A0A0C4DFX4 (Snf2 related CREBBP activator protein) in Homo sapiens

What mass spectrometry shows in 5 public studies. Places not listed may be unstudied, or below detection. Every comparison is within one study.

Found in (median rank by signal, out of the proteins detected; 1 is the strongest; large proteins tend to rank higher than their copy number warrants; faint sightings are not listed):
• LM2 cells — rank 2200 of 7100 (1 study)
• MEL202 R625G-DEG cells — rank 2500 of 7900 (1 study)
• T-ALL cells — rank 3400 of 7500 (1 study)
• AML cells — rank 3600 of 5700 (1 study)
• A549-ACE2 cells — rank 4000 of 6300 (1 study)
• A549-ACE2 cells (Homo sapiens with Severe acute respiratory syndrome coronavirus 2) — rank 4100 of 6300 (1 study)